Title: ammecr1 (AMME syndrome candidate gene 1 protein) in Danio rerio

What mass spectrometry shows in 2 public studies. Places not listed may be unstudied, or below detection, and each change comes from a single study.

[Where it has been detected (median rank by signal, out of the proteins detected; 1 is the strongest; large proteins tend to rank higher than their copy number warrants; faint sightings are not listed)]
PAC2 cells [rank 3900 of 6400 (1 study)]
larval trunk [rank 4400 of 6800 (1 study)]

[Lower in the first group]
day 28 (late stationary phase) vs day 4 (early exponential phase) [zebrafish PAC2 embryonic cell line cultured cells]: 3.2x (n=3)
day 18 (early stationary phase) vs day 7 (mid-exponential phase) [zebrafish PAC2 embryonic cell line cultured cells]: 1.6x (n=3)